**groEL1 (Chaperonin GroEL 1) in Mycobacterium tuberculosis**

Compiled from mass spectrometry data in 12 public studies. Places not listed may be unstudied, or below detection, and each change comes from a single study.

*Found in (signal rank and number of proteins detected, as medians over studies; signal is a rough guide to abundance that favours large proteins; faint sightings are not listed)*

- cultured cells; #14 of 2000 (11 studies, middle half 10 to 19)

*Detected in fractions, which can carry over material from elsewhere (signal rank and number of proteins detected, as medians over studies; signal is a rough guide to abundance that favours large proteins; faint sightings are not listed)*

- cultured cells, culture medium; #38 of 760 (2 studies, 20 to 56)

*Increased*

- zinc-limited vs zinc-replete medium [Mycobacterium tuberculosis H37Rv cultures in Sauton's medium]: 2.7x (n=3)